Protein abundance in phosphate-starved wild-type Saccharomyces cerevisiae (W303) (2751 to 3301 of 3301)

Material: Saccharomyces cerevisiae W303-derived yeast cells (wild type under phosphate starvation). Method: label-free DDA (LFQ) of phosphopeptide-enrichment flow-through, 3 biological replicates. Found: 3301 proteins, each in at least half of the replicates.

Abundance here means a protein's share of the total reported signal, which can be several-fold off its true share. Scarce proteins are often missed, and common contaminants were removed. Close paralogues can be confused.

- JIP4 | 15 ppm
- ATH1 | 15 ppm
- ACF4 | 15 ppm
- BIM1 | 15 ppm
- MYO4 | 15 ppm
- MED4 | 15 ppm
- SYO1 | 15 ppm
- FMP42 | 15 ppm
- TYE7 | 15 ppm
- UPF3 | 15 ppm, seen in 2 of 3
- OCT1 | 15 ppm
- RPS9A | 15 ppm
- UBP13 | 15 ppm
- MRPL20 | 15 ppm
- PBP2 | 15 ppm
- SIP2 | 15 ppm
- CAK1 | 15 ppm
- SRN2 | 15 ppm
- VTC5 | 15 ppm
- XBP1 | 15 ppm
- BUD6 | 15 ppm
- FAD1 | 15 ppm
- COA4 | 15 ppm
- VSB1 | 15 ppm
- NCA3 | 15 ppm
- YCR043C | 15 ppm, seen in 2 of 3
- LDB19 | 14 ppm
- SIC1 | 14 ppm
- PKH3 | 14 ppm
- ARL3 | 14 ppm
- BUR2 | 14 ppm
- YLR173W | 14 ppm
- SNZ2/SNZ3 | 14 ppm
- IMO32 | 14 ppm
- HSF1 | 14 ppm
- PMT7 | 14 ppm
- RTK1 | 14 ppm
- OST6 | 14 ppm
- MKS1 | 14 ppm
- VPS9 | 14 ppm
- GCN5 | 14 ppm
- RKM1 | 14 ppm
- MOH1 | 14 ppm
- FYV10 | 14 ppm
- GIN4 | 14 ppm
- ECT1 | 14 ppm
- PEX8 | 14 ppm
- SNF12 | 14 ppm
- MLC2 | 14 ppm
- HAA1 | 14 ppm
- SNA3 | 14 ppm
- TAO3 | 14 ppm, seen in 2 of 3
- ECM31 | 14 ppm
- PNG1 | 14 ppm
- STE18 | 14 ppm
- TFB1 | 14 ppm
- YMR209C | 14 ppm
- YIL055C | 14 ppm
- ENV7 | 14 ppm
- MSN2 | 14 ppm
- RIF1 | 14 ppm, seen in 2 of 3
- YBL086C | 14 ppm
- ANR2 | 14 ppm
- DIA4 | 14 ppm
- HMX1 | 14 ppm
- SMX3 | 14 ppm
- FMP25 | 14 ppm
- CNL1 | 14 ppm
- SLF1 | 14 ppm
- THP2 | 14 ppm
- ICL1 | 14 ppm
- GLG1 | 14 ppm
- COG7 | 14 ppm
- RAV1 | 14 ppm
- THO2 | 14 ppm
- MLP2 | 14 ppm
- ATG7 | 14 ppm
- NMD2 | 14 ppm
- TRS23 | 14 ppm
- PRP8 | 14 ppm
- IES2 | 14 ppm
- SEA4 | 14 ppm
- VPS41 | 14 ppm, seen in 2 of 3
- SLH1 | 14 ppm
- TGL4 | 14 ppm
- PLP1 | 14 ppm
- SUC2 | 14 ppm
- MHF1 | 13 ppm
- YMR181C | 13 ppm
- YOS9 | 13 ppm
- AZF1 | 13 ppm
- PTA1 | 13 ppm
- YJL049W | 13 ppm
- ATG9 | 13 ppm
- YAP1801 | 13 ppm, seen in 2 of 3
- BXI1 | 13 ppm
- RMD5 | 13 ppm
- GPI13 | 13 ppm
- AIM36 | 13 ppm
- NUP1 | 13 ppm
- REF2 | 13 ppm
- SKO1 | 13 ppm
- DAM1 | 13 ppm
- LAG2 | 13 ppm
- CRZ1 | 13 ppm
- VPS16 | 13 ppm
- RTS3 | 13 ppm
- NHP10 | 13 ppm
- GYP1 | 13 ppm
- ERV41 | 13 ppm
- PRP40 | 13 ppm
- RTT101 | 13 ppm
- PAP2 | 13 ppm
- MED8 | 13 ppm
- FUN30 | 13 ppm
- YKL023W | 13 ppm
- ERP3 | 13 ppm
- FUN19 | 13 ppm
- DAL3 | 13 ppm
- SPC42 | 13 ppm
- ASK1 | 13 ppm
- ELP6 | 13 ppm
- MDM10 | 13 ppm
- PDE1 | 13 ppm
- ASG1 | 13 ppm
- YOR238W | 13 ppm
- YLR460C | 13 ppm
- SPT7 | 13 ppm
- DCK1 | 13 ppm
- TRM10 | 13 ppm
- NOP8 | 13 ppm
- GPB1 | 13 ppm
- SOK1 | 13 ppm
- RSC2 | 13 ppm
- CST26 | 13 ppm
- SEC6 | 13 ppm
- NAM2 | 13 ppm
- MPS3 | 13 ppm
- KRE5 | 13 ppm
- BUL1 | 13 ppm
- ATG17 | 13 ppm, seen in 2 of 3
- MSL1 | 13 ppm
- YLR177W | 13 ppm
- MDV1 | 13 ppm
- NGL2 | 13 ppm
- GPB2 | 13 ppm
- VPS75 | 13 ppm
- KSP1 | 13 ppm
- SSF1 | 13 ppm
- TDA2 | 12 ppm
- CUE4 | 12 ppm
- USA1 | 12 ppm
- GIP4 | 12 ppm
- VPS54 | 12 ppm
- RGR1 | 12 ppm
- YPK9 | 12 ppm
- IKS1 | 12 ppm
- NRK1 | 12 ppm
- TRM11 | 12 ppm
- VPS25 | 12 ppm
- YGR127W | 12 ppm
- NAR1 | 12 ppm
- MUK1 | 12 ppm
- VAR1 | 12 ppm
- MRPL28 | 12 ppm
- LMO1 | 12 ppm
- SMY2 | 12 ppm
- PPE1 | 12 ppm, seen in 2 of 3
- IOC3 | 12 ppm
- MYO1 | 12 ppm, seen in 2 of 3
- RDS3 | 12 ppm
- RAD52 | 12 ppm
- ZIM17 | 12 ppm
- RPP1 | 12 ppm
- IOC2 | 12 ppm
- YMR310C | 12 ppm, seen in 2 of 3
- AIM23 | 12 ppm
- YFH1 | 12 ppm, seen in 2 of 3
- MAD1 | 12 ppm
- NOP14 | 12 ppm
- YSH1 | 12 ppm
- USE1 | 12 ppm
- SHQ1 | 12 ppm
- PHO23 | 12 ppm
- YDL012C | 12 ppm
- RRT2 | 12 ppm
- RGD2 | 12 ppm
- RCN1 | 12 ppm
- HAP2 | 12 ppm
- YSP3 | 12 ppm, seen in 2 of 3
- HEM4 | 12 ppm
- SWP82 | 12 ppm
- CPD1 | 12 ppm
- SCY1 | 12 ppm
- RIB2 | 12 ppm
- COG6 | 12 ppm
- AVT3 | 12 ppm
- RBS1 | 12 ppm
- MED1 | 12 ppm
- MRS1 | 12 ppm
- MRPS12 | 12 ppm
- KIN2 | 12 ppm
- TVP23 | 12 ppm, seen in 2 of 3
- MRPL27 | 12 ppm
- VAM6 | 12 ppm
- MTF1 | 12 ppm
- YGL039W | 12 ppm
- TAF4 | 12 ppm
- RAD50 | 12 ppm
- MOT1 | 12 ppm
- TAH18 | 12 ppm
- MBR1 | 11 ppm
- SRB6 | 11 ppm
- STE12 | 11 ppm
- IRA2 | 11 ppm
- ANT1 | 11 ppm
- MDS3 | 11 ppm
- HST2 | 11 ppm
- SEC20 | 11 ppm
- CSG2 | 11 ppm, seen in 2 of 3
- TMA23 | 11 ppm
- SHY1 | 11 ppm
- SAP185 | 11 ppm, seen in 2 of 3
- PPM2 | 11 ppm
- SGD1 | 11 ppm
- VPS52 | 11 ppm
- YMR253C | 11 ppm
- YDR541C | 11 ppm
- OTU2 | 11 ppm
- SKG3 | 11 ppm
- CSN12 | 11 ppm
- LIP2 | 11 ppm
- SSU72 | 11 ppm
- RIC1 | 11 ppm
- FYV8 | 11 ppm
- PRK1 | 11 ppm
- ARP6 | 11 ppm
- HSK3 | 11 ppm
- GIP3 | 11 ppm
- RSE1 | 11 ppm
- RSC30 | 11 ppm
- PRP28 | 11 ppm, seen in 2 of 3
- GEF1 | 11 ppm
- RPL37A | 11 ppm
- SAP30 | 11 ppm
- SMM1 | 11 ppm
- TFC4 | 11 ppm
- TOS7 | 11 ppm
- CRS5 | 11 ppm
- HRD3 | 11 ppm
- HCS1 | 11 ppm
- ARG82 | 11 ppm
- GAL11 | 11 ppm
- NST1 | 11 ppm
- YDR381C-A | 11 ppm
- YLR108C | 11 ppm
- STE13 | 11 ppm
- TRS130 | 11 ppm
- BAP2 | 11 ppm
- COG4 | 11 ppm
- NMD5 | 11 ppm, seen in 2 of 3
- YAP1 | 11 ppm
- PEA2 | 11 ppm
- ITC1 | 11 ppm
- AUR1 | 11 ppm, seen in 2 of 3
- LAM5 | 11 ppm
- BRR2 | 11 ppm
- RAV2 | 11 ppm
- MTF2 | 11 ppm
- SNF2 | 11 ppm
- SMD1 | 11 ppm
- YLL032C | 11 ppm
- PRP6 | 11 ppm
- ATG15 | 11 ppm
- RTC5 | 11 ppm
- DIA1 | 10 ppm
- YDR239C | 10 ppm
- UBP10 | 10 ppm
- ESF2 | 10 ppm, seen in 2 of 3
- OCA5 | 10 ppm
- BUD3 | 10 ppm
- NAM8 | 10 ppm
- UIP3 | 10 ppm
- ESL2 | 10 ppm
- SEG2 | 10 ppm
- CLA4 | 10 ppm
- OCA6 | 10 ppm
- IXR1 | 10 ppm
- DNF2 | 10 ppm
- YDL057W | 10 ppm
- UBX6 | 10 ppm
- TMA16 | 10 ppm
- PNO1 | 10 ppm
- LUC7 | 10 ppm
- IOC4 | 10 ppm
- FCF1 | 10 ppm
- MIT1 | 10 ppm, seen in 2 of 3
- YEL043W | 10 ppm, seen in 2 of 3
- TMN3 | 10 ppm
- NRG1 | 9.9 ppm
- ROM2 | 9.9 ppm
- MET2 | 9.9 ppm, seen in 2 of 3
- SAC7 | 9.9 ppm
- AIM39 | 9.9 ppm
- PET117 | 9.9 ppm
- BEM3 | 9.9 ppm
- GCR1 | 9.9 ppm, seen in 2 of 3
- TAZ1 | 9.8 ppm
- TRM9 | 9.8 ppm
- IRR1 | 9.8 ppm, seen in 2 of 3
- VPS3 | 9.8 ppm
- YNL011C | 9.7 ppm
- GYP6 | 9.7 ppm
- CMC2 | 9.7 ppm
- UBX3 | 9.7 ppm
- SSK1 | 9.7 ppm
- GIS4 | 9.7 ppm
- YNR065C/VTH2/VTH1 | 9.7 ppm
- VPS51 | 9.6 ppm
- CNM67 | 9.6 ppm
- CFT1 | 9.6 ppm
- YJL133C-A | 9.6 ppm, seen in 2 of 3
- EBS1 | 9.6 ppm
- YKL050C | 9.6 ppm
- OCA4 | 9.5 ppm
- HSV2 | 9.5 ppm
- MSB3 | 9.5 ppm, seen in 2 of 3
- CDC8 | 9.5 ppm, seen in 2 of 3
- TRS20 | 9.5 ppm, seen in 2 of 3
- DEG1 | 9.4 ppm
- CFD1 | 9.3 ppm, seen in 2 of 3
- DBP7 | 9.3 ppm
- GRR1 | 9.2 ppm, seen in 2 of 3
- FOX2 | 9.2 ppm
- RME1 | 9.2 ppm
- MFT1 | 9.2 ppm
- SKT5 | 9.1 ppm
- OMS1 | 9.1 ppm
- GNT1 | 9.1 ppm, seen in 2 of 3
- ATG40 | 9.1 ppm
- YPL150W | 9.1 ppm, seen in 2 of 3
- PMT3 | 9.1 ppm
- MUM2 | 9 ppm
- PAN2 | 9 ppm
- GLN3 | 9 ppm
- DTD1 | 9 ppm
- YMR160W | 9 ppm
- CTI6 | 9 ppm
- IDS2 | 9 ppm, seen in 2 of 3
- GIP2 | 9 ppm, seen in 2 of 3
- BCS1 | 8.9 ppm
- NOB1 | 8.9 ppm
- BNI4 | 8.9 ppm
- INN1 | 8.9 ppm
- BUD2 | 8.8 ppm
- GUD1 | 8.8 ppm
- STE2 | 8.8 ppm
- ECM1 | 8.8 ppm, seen in 2 of 3
- XDJ1 | 8.8 ppm
- SML1 | 8.8 ppm
- AVT4 | 8.7 ppm
- MBP1 | 8.7 ppm, seen in 2 of 3
- SRL2 | 8.7 ppm
- GEP4 | 8.7 ppm
- SBH1 | 8.7 ppm
- ECI1 | 8.6 ppm, seen in 2 of 3
- TAF11 | 8.6 ppm
- RAD7 | 8.6 ppm
- EMI1 | 8.6 ppm
- PEX7 | 8.6 ppm
- ISM1 | 8.6 ppm
- YOR022C | 8.5 ppm
- PEX22 | 8.5 ppm, seen in 2 of 3
- MLS1 | 8.5 ppm
- RPF1 | 8.5 ppm
- MRPL31 | 8.5 ppm, seen in 2 of 3
- SPT20 | 8.4 ppm
- RMD8 | 8.4 ppm, seen in 2 of 3
- PEX6 | 8.4 ppm
- MSC2 | 8.4 ppm
- CCL1 | 8.4 ppm
- VPS64 | 8.3 ppm, seen in 2 of 3
- SNF5 | 8.3 ppm
- PKH1 | 8.2 ppm
- SNP1 | 8.2 ppm
- TGL5 | 8.2 ppm
- DSC3 | 8.2 ppm, seen in 2 of 3
- YAE1 | 8.2 ppm, seen in 2 of 3
- SUA5 | 8.1 ppm, seen in 2 of 3
- KIN4 | 8.1 ppm
- PUT4 | 8.1 ppm
- HFI1 | 8.1 ppm
- MAG2 | 8.1 ppm
- THI72/THI7 | 8.1 ppm, seen in 2 of 3
- RKM4 | 8 ppm, seen in 2 of 3
- UNG1 | 8 ppm
- ACE2 | 8 ppm
- UBC12 | 7.9 ppm, seen in 2 of 3
- MSY1 | 7.9 ppm, seen in 2 of 3
- TRS120 | 7.9 ppm
- ALG8 | 7.9 ppm, seen in 2 of 3
- RER2 | 7.8 ppm
- MPT5 | 7.8 ppm, seen in 2 of 3
- SPT2 | 7.8 ppm
- RBA50 | 7.8 ppm
- NKP1 | 7.8 ppm
- GPI11 | 7.8 ppm, seen in 2 of 3
- CTO1 | 7.7 ppm, seen in 2 of 3
- RTC1 | 7.7 ppm
- CWC15 | 7.7 ppm
- TAF2 | 7.6 ppm, seen in 2 of 3
- FAR3 | 7.6 ppm
- SAL1 | 7.5 ppm
- TRZ1 | 7.4 ppm
- SNF6 | 7.4 ppm
- CEF1 | 7.4 ppm
- DIP5 | 7.4 ppm
- ELC1 | 7.3 ppm, seen in 2 of 3
- VFA1 | 7.2 ppm
- CSE2 | 7.2 ppm
- GTO1 | 7.2 ppm
- SNT1 | 7.2 ppm
- PKH2 | 7.1 ppm
- ATE1 | 7.1 ppm, seen in 2 of 3
- OSH3 | 7.1 ppm
- YML020W | 7.1 ppm
- RCM1 | 7.1 ppm, seen in 2 of 3
- NAT2 | 7 ppm
- PUF2 | 7 ppm, seen in 2 of 3
- MUD2 | 7 ppm, seen in 2 of 3
- SNX41 | 7 ppm, seen in 2 of 3
- DAL7 | 7 ppm
- TFB2 | 7 ppm
- FPS1 | 6.9 ppm
- PDC2 | 6.9 ppm, seen in 2 of 3
- SIR4 | 6.8 ppm
- RPC25 | 6.8 ppm, seen in 2 of 3
- PEX1 | 6.8 ppm, seen in 2 of 3
- BUD32 | 6.8 ppm, seen in 2 of 3
- COX23 | 6.7 ppm, seen in 2 of 3
- SMC2 | 6.7 ppm, seen in 2 of 3
- NCS6 | 6.7 ppm, seen in 2 of 3
- YHL017W | 6.6 ppm
- RIM15 | 6.6 ppm
- VPS28 | 6.6 ppm, seen in 2 of 3
- MRM1 | 6.5 ppm, seen in 2 of 3
- ATG11 | 6.5 ppm, seen in 2 of 3
- TEX1 | 6.5 ppm
- NPP1 | 6.5 ppm, seen in 2 of 3
- SPO14 | 6.5 ppm
- VAM3 | 6.5 ppm, seen in 2 of 3
- ZDS1 | 6.5 ppm
- PHR1 | 6.4 ppm
- ARK1 | 6.3 ppm, seen in 2 of 3
- MED6 | 6.3 ppm
- OPI1 | 6.3 ppm
- FAA2 | 6.3 ppm, seen in 2 of 3
- PSH1 | 6.2 ppm, seen in 2 of 3
- SQS1 | 6.2 ppm
- BRE2 | 6.2 ppm, seen in 2 of 3
- TRM732 | 6.2 ppm, seen in 2 of 3
- PEX3 | 6.2 ppm
- MRE11 | 6.1 ppm
- PRR1 | 6.1 ppm, seen in 2 of 3
- HRT3 | 6.1 ppm, seen in 2 of 3
- NIT2 | 6 ppm, seen in 2 of 3
- ART5 | 6 ppm
- RIT1 | 5.9 ppm, seen in 2 of 3
- CUZ1 | 5.9 ppm, seen in 2 of 3
- ACS1 | 5.9 ppm
- DML1 | 5.8 ppm, seen in 2 of 3
- FAR10 | 5.7 ppm
- DIG2 | 5.7 ppm, seen in 2 of 3
- MEF2 | 5.7 ppm, seen in 2 of 3
- CDC40 | 5.6 ppm, seen in 2 of 3
- SYF2 | 5.6 ppm, seen in 2 of 3
- PDR12 | 5.6 ppm
- AIR2 | 5.6 ppm, seen in 2 of 3
- BCD1 | 5.6 ppm, seen in 2 of 3
- PEX5 | 5.6 ppm, seen in 2 of 3
- SSK2 | 5.6 ppm
- MRL1 | 5.6 ppm, seen in 2 of 3
- MSS4 | 5.6 ppm, seen in 2 of 3
- MDL1 | 5.5 ppm, seen in 2 of 3
- GLE1 | 5.5 ppm, seen in 2 of 3
- SPP1 | 5.5 ppm, seen in 2 of 3
- SAN1 | 5.5 ppm
- SPB4 | 5.5 ppm, seen in 2 of 3
- FYV6 | 5.4 ppm, seen in 2 of 3
- IML1 | 5.4 ppm, seen in 2 of 3
- CDC50 | 5.4 ppm, seen in 2 of 3
- PRP9 | 5.3 ppm
- SSF2 | 5.3 ppm
- ISU2 | 5.3 ppm, seen in 2 of 3
- RMD1 | 5.3 ppm, seen in 2 of 3
- YMC2 | 5.2 ppm, seen in 2 of 3
- SNU71 | 5.2 ppm, seen in 2 of 3
- MPH1 | 5.2 ppm, seen in 2 of 3
- NCS2 | 5.2 ppm, seen in 2 of 3
- GUT1 | 5.1 ppm
- RPL36A | 5.1 ppm
- TDA11 | 5.1 ppm
- TCM62 | 5.1 ppm, seen in 2 of 3
- YJL070C | 5.1 ppm, seen in 2 of 3
- NTC20 | 5.1 ppm, seen in 2 of 3
- DUS4 | 5 ppm, seen in 2 of 3
- SBE22 | 5 ppm, seen in 2 of 3
- COQ2 | 4.9 ppm, seen in 2 of 3
- DCD1 | 4.8 ppm, seen in 2 of 3
- SGF29 | 4.8 ppm, seen in 2 of 3
- NOP19 | 4.7 ppm, seen in 2 of 3
- IBA57 | 4.7 ppm, seen in 2 of 3
- YPR084W | 4.7 ppm, seen in 2 of 3
- PRP3 | 4.7 ppm, seen in 2 of 3
- ATP25 | 4.7 ppm
- NMD4 | 4.7 ppm, seen in 2 of 3
- CHS1 | 4.6 ppm
- YSP2 | 4.6 ppm, seen in 2 of 3
- CHS6 | 4.6 ppm, seen in 2 of 3
- EFM3 | 4.6 ppm, seen in 2 of 3
- MRH4 | 4.5 ppm, seen in 2 of 3
- PMP3 | 4.4 ppm
- ISY1 | 4.4 ppm
- ALB1 | 4.3 ppm, seen in 2 of 3
- YNL234W | 4.3 ppm, seen in 2 of 3
- HOS2 | 4.3 ppm, seen in 2 of 3
- HOS4 | 4.3 ppm
- YEH2 | 4.3 ppm, seen in 2 of 3
- NUT2 | 4.3 ppm
- TMC1 | 4.2 ppm, seen in 2 of 3
- SPC97 | 4.2 ppm, seen in 2 of 3
- SAP1 | 4.2 ppm, seen in 2 of 3
- KTR6 | 4.2 ppm, seen in 2 of 3
- YKL075C | 4.1 ppm, seen in 2 of 3
- ISF1 | 4 ppm, seen in 2 of 3
- SKP2 | 4 ppm, seen in 2 of 3
- KIC1 | 4 ppm, seen in 2 of 3
- RAD51 | 3.9 ppm, seen in 2 of 3
- GTF1 | 3.8 ppm, seen in 2 of 3
- CWC27 | 3.8 ppm
- SNU56 | 3.8 ppm, seen in 2 of 3
- VPS72 | 3.7 ppm, seen in 2 of 3
- YEA6 | 3.7 ppm, seen in 2 of 3
- YPT35 | 3.2 ppm, seen in 2 of 3
- YIH1 | 3 ppm
- MSL5 | 3 ppm, seen in 2 of 3
- RPL37B | 2.9 ppm
- FEX2/FEX1 | 2.9 ppm, seen in 2 of 3
- CRM2 | 2.8 ppm, seen in 2 of 3
- PRP45 | 2.6 ppm, seen in 2 of 3
- YPR098C | 1.9 ppm